**Pseudomonas aeruginosa PA14_58410 Putative outer membrane porin [A0A0H2ZH48]**

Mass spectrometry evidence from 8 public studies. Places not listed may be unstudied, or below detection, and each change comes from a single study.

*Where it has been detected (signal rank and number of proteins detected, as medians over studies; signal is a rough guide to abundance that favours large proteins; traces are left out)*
* pellicle biofilm  no. 170 of 1800 (1 study)
* cultured cells  no. 930 of 2600 (7 studies, 170 to 1900)

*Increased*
* 3 h vs 1 h of growth [Pseudomonas aeruginosa PA14 liquid cultures]: 1.6x (n=4)
* 6 h vs 1 h of growth [Pseudomonas aeruginosa PA14 liquid cultures]: 2.7x (n=4)
* 10 h vs 1 h of growth [Pseudomonas aeruginosa PA14 liquid cultures]: 2.9x (n=4)

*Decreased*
* 10 µM calprotectin vs untreated [Pseudomonas aeruginosa PA14 cells grown in metal-replete chemically defined medium]: 1.9x (n=5)

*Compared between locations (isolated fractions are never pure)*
* polyphosphate granule-enriched pellet vs whole cell lysate [Pseudomonas aeruginosa UCBPP-PA14 cells grown in minimal medium]: quantified only in Whole lysate (n=2)